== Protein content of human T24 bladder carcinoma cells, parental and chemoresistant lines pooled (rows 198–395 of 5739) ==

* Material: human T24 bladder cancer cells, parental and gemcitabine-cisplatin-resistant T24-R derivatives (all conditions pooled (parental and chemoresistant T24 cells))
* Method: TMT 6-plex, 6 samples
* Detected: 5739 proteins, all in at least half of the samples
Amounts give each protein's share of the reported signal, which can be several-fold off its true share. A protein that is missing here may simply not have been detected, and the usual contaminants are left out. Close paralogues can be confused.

198. CSDE1 [A0A024R0E2]; 0.073%
199. FKBP4 [Q02790]; 0.072%
200. DDX1 [A0A7I2V4F0]; 0.072%
201. IPO7 [O95373]; 0.072%
202. YARS [A0A0S2Z4R1]; 0.072%
203. RAN [P62826]; 0.072%
204. PFKP [Q01813]; 0.071%
205. PGD [P52209]; 0.071%
206. NONO [A0A7I2V535]; 0.071%
207. HEL-S-66p [V9HWB5]; 0.07%
208. CLIC4 [Q6FIC5]; 0.07%
209. NAMPT [A0A7P0T9I9]; 0.07%
210. ALDH18A1 [P54886]; 0.07%
211. A0A140VJK6 GMP synthase (glutamine-hydrolyzing); 0.07%
212. RPL6 [A0A024RBK3]; 0.07%
213. LARS1 [A0A6I8PIV1]; 0.069%
214. FABP5 [Q01469]; 0.069%
215. RAB7A [P51149]; 0.069%
216. C9orf88 [A0A024R872]; 0.069%
217. RPL7A [P62424]; 0.069%
218. MSN [P26038]; 0.069%
219. PAICS [P22234]; 0.069%
220. SSB [B5BUB5]; 0.069%
221. HEL-S-128m [V9HWC7]; 0.068%
222. AKAP12 [Q02952]; 0.068%
223. RPL7 [P18124]; 0.068%
224. CAPN1 [P07384]; 0.068%
225. B2R8R5 cDNA, FLJ94025, highly similar to Homo sapiens tripartite motif-containing 28 (TRIM28), mRNA; 0.068%
226. TPT1 [Q5W0H4]; 0.068%
227. LMNB2 [Q03252]; 0.068%
228. A0A140VK27 Leukotriene A(4) hydrolase; 0.068%
229. MCM7 [P33993]; 0.068%
230. GBF1 [Q92538]; 0.068%
231. EEF1B2 [A0A024R3W7]; 0.068%
232. PDIA6 [Q15084]; 0.068%
233. KIF5B [P33176]; 0.068%
234. RUVBL2 [Q9Y230]; 0.068%
235. MSH6 [P52701]; 0.067%
236. ACO1 [P21399]; 0.067%
237. CHD4 [A0A2U3TZM0]; 0.067%
238. CTTN [Q14247]; 0.067%
239. RPN1 [P04843]; 0.067%
240. KIF11 [P52732]; 0.066%
241. FN1 [A0A024R462]; 0.066%
242. RPS3A [P61247]; 0.066%
243. RECQL [P46063]; 0.066%
244. GSTP1 [P09211]; 0.066%
245. A0A140VJS3 Testicular tissue protein Li 149; 0.066%
246. UAP1 [Q16222]; 0.066%
247. MTREX [P42285]; 0.065%
248. GEMIN5 [B7ZLC9]; 0.065%
249. SHMT2 [P34897]; 0.065%
250. SLC25A3 [A0A024RBE8]; 0.065%
251. YWHAQ [P27348]; 0.065%
252. RPS27A [P62979]; 0.065%
253. SF3A1 [A0A024R1K8]; 0.065%
254. MDH1 [P40925]; 0.064%
255. SF3B2 [Q13435]; 0.064%
256. RANBP2 [P49792]; 0.064%
257. PYGL [P06737]; 0.064%
258. PSMC3 [P17980]; 0.064%
259. DNAJA2 [O60884]; 0.063%
260. Q2TTR7 Receptor protein-tyrosine kinase; 0.063%
261. B4DZC3 5'-3' exoribonuclease; 0.063%
262. SMCHD1 [A6NHR9]; 0.063%
263. NUP205 [Q92621]; 0.063%
264. RPS6 [A2A3R6]; 0.063%
265. UTP20 [O75691]; 0.063%
266. GARS1 [P41250]; 0.063%
267. GTF2I [A0A8I5KVB5]; 0.063%
268. MCM2 [P49736]; 0.063%
269. RRP12 [Q5JTH9]; 0.063%
270. EPS8L2 [Q9H6S3]; 0.062%
271. CNOT1 [A5YKK6]; 0.062%
272. CPNE3 [O75131]; 0.062%
273. FAM62A [A0A024RB17]; 0.062%
274. NAP1L1 [H0YIV4]; 0.061%
275. DSP [P15924]; 0.061%
276. EIF2S3 [P41091]; 0.061%
277. SPAG9 [O60271]; 0.061%
278. FH [A0A0S2Z4C3]; 0.061%
279. UGDH [O60701]; 0.061%
280. MCM6 [Q14566]; 0.06%
281. GPI [P06744]; 0.06%
282. ACTR3 [A0A024RAI1]; 0.06%
283. LETM1 [O95202]; 0.06%
284. LARP1 [Q6PKG0]; 0.06%
285. HEL-S-47e [V9HWE8]; 0.06%
286. MACROH2A1 [O75367]; 0.06%
287. HEL-S-67p [V9HWC2]; 0.06%
288. COPG1 [Q9Y678]; 0.06%
289. B3KN06 Coronin; 0.06%
290. VAT1 [A0A024R1Z6]; 0.06%
291. SEPTIN9 [Q9UHD8]; 0.059%
292. Q7KZX8 G1 to S phase transition 1; 0.059%
293. ATXN2L [Q8WWM7]; 0.059%
294. H3BNC9 40S ribosomal protein S17; 0.059%
295. EIF4B [E7EX17]; 0.059%
296. DNMT1 [P26358]; 0.059%
297. MCM4 [A0A024R7U6]; 0.059%
298. ALDH1A3 [P47895]; 0.058%
299. SERPINH1 [A0A024R5K8]; 0.058%
300. ABCE1 [P61221]; 0.058%
301. MARS1 [P56192]; 0.058%
302. NUDC [Q9Y266]; 0.058%
303. B4DJQ5 Glucosidase 2 subunit beta; 0.058%
304. NAA15 [Q9BXJ9]; 0.058%
305. EIF3L [Q9Y262]; 0.057%
306. GOT1 [P17174]; 0.057%
307. KHSRP [Q92945]; 0.057%
308. NNT [Q13423]; 0.057%
309. EIF3D [O15371]; 0.057%
310. HNRNPF [P52597]; 0.057%
311. HEL-S-39 [V9HWC6]; 0.057%
312. DST [A0A7P0T890]; 0.057%
313. RPL9 [P32969]; 0.056%
314. A0A384NQ35 Epididymis secretory sperm binding protein; 0.056%
315. PRDX5 [P30044]; 0.056%
316. Q53H34 60S ribosomal protein L13a; 0.056%
317. NUP98 [P52948]; 0.056%
318. RPL17 [J3KRX5]; 0.056%
319. ACO2 [A2A274]; 0.056%
320. TOP2A [P11388]; 0.056%
321. SEC31A [D6REX3]; 0.056%
322. PSMD6 [Q15008]; 0.056%
323. SART1 [O43290]; 0.056%
324. EIF3S9 [A0A024R821]; 0.056%
325. HADHB [P55084]; 0.055%
326. ANXA3 [P12429]; 0.055%
327. B2RBE0 cDNA, FLJ95462, highly similar to Homo sapiens fatty-acid-Coenzyme A ligase, long-chain 3 (FACL3),mRNA; 0.055%
328. SSRP1 [Q08945]; 0.055%
329. KARS1 [Q15046]; 0.055%
330. G3BP [Q6FI03]; 0.055%
331. IDE [A0A7I2V2P6]; 0.055%
332. PLIN3 [O60664]; 0.055%
333. ATP6V1A [P38606]; 0.055%
334. EIF2A [Q9BY44]; 0.055%
335. ACIN1 [Q9UKV3]; 0.055%
336. PPP2R1A [A8K7B7]; 0.055%
337. DNAJC13 [O75165]; 0.054%
338. PGM2 [Q96G03]; 0.054%
339. B4E1Q1 cDNA FLJ55485, highly similar to Heat shock cognate 71 kDa protein; 0.054%
340. B4DZF2 cDNA FLJ59571, highly similar to Eukaryotic translation initiation factor 4gamma 2; 0.054%
341. VPS35 [Q96QK1]; 0.054%
342. ERC1 [X6RLX0]; 0.054%
343. NARS1 [O43776]; 0.053%
344. A0A384MTI6 Vesicle-fusing ATPase; 0.053%
345. NCKAP1 [Q9Y2A7]; 0.053%
346. EHD1 [Q9H4M9]; 0.053%
347. EIF2S1 [Q53XC0]; 0.053%
348. YBX1 [P67809]; 0.053%
349. RPA1 [P27694]; 0.053%
350. DNAJC7 [Q99615]; 0.053%
351. RPSA [A0A024R2L6]; 0.053%
352. ST13 [P50502]; 0.053%
353. RPS12 [P25398]; 0.052%
354. ACTR2 [P61160]; 0.052%
355. hCG_31253 [A0A024R8A7]; 0.052%
356. RPS9 [A0A024R4M0]; 0.052%
357. A8K5Y7 cDNA FLJ78655, highly similar to Homo sapiens exportin 5 (XPO5), mRNA; 0.052%
358. A0A140VK53 Testicular secretory protein Li 53; 0.052%
359. NOP2 [P46087]; 0.052%
360. FACL4 [Q8TAF6]; 0.052%
361. A0A384NPW1 Epididymis secretory sperm binding protein; 0.052%
362. USP9X [Q93008]; 0.051%
363. HEL-S-112 [V9HW92]; 0.051%
364. RPS8 [Q5JR94]; 0.051%
365. NASP [P49321]; 0.051%
366. TPP2 [P29144]; 0.051%
367. HNRNPD [H0Y8G5]; 0.051%
368. EPB41L2 [O43491]; 0.051%
369. B4DZ87 cDNA FLJ57240, highly similar to Mitochondrial proteins import receptor; 0.051%
370. PRPF19 [Q9UMS4]; 0.051%
371. PRRC2C [E7EPN9]; 0.051%
372. PSMD13 [A0A024R201]; 0.051%
373. NUP155 [O75694]; 0.051%
374. RPL10A [P62906]; 0.051%
375. RAB3GAP2 [A0A8I5KRK1]; 0.051%
376. UBE1L2 [A1LT96]; 0.051%
377. A0A140VJZ1 Ubiquitin carboxyl-terminal hydrolase; 0.051%
378. PUF60 [A0A0J9YVP6]; 0.051%
379. CAPRIN1 [Q14444]; 0.051%
380. BAZ1B [Q9UIG0]; 0.05%
381. RPL23A [P62750]; 0.05%
382. A0A384NYT8 Tubulin beta chain; 0.05%
383. ILF2 [Q12905]; 0.05%
384. EIF3C [A1KYQ7]; 0.05%
385. HEL32 [V9HWA6]; 0.05%
386. B2R7T8 F-actin-capping protein subunit beta; 0.05%
387. PSMA1 [P25786]; 0.05%
388. PALM2AKAP2 [Q9Y2D5]; 0.05%
389. USP14 [P54578]; 0.05%
390. NUP133 [Q8WUM0]; 0.05%
391. TPD52L2 [O43399]; 0.05%
392. PSMD12 [O00232]; 0.05%
393. VCL [A0A024QZN4]; 0.05%
394. EIF2S2 [Q6IBR8]; 0.05%
395. MCM5 [B1AHB0]; 0.05%